SLA-DRB1 MHC class II histocompatibility antigen SLA-DRB1, Sus scrofa

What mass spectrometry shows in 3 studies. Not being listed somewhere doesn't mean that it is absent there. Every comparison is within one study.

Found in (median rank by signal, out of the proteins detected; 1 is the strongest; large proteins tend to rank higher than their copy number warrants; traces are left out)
• lung  no. 180 of 6100 (1 study)
• lung lower lobe  no. 380 of 3200 (1 study)
• lung upper lobe  no. 440 of 2900 (1 study)
• small intestine submucosa  no. 670 of 1300 (1 study)
• vocal fold  no. 960 of 1600 (1 study)